Gallus gallus DNA helicase (CHD5)

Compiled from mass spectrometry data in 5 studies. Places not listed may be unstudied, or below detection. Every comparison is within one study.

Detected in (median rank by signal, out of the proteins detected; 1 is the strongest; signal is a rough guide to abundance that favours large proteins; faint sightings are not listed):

* brain | #1800 of 6300 (1 study)
* bursa of Fabricius (Gallus gallus with Reticuloendotheliosis virus) | #1800 of 5600 (1 study)
* DT40 cells | #3900 of 6100 (1 study)

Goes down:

* chondrogenic micromass cultures from chicken embryonic limb bud chondroprogenitor cells | day 15 vs day 1 of chondrogenic culture | 5.4× (n=3)
* chondrogenic micromass cultures from chicken embryonic limb bud chondroprogenitor cells | day 6 vs day 1 of chondrogenic culture | 3× (n=3)

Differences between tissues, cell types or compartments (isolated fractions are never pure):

* Gallus gallus embryo cells | migrasomes (collagen) vs cell body | 1.9× lower (n=3)
* Gallus gallus embryo cells | migrasomes (trypsin) vs cell body | 1.6× lower (n=2)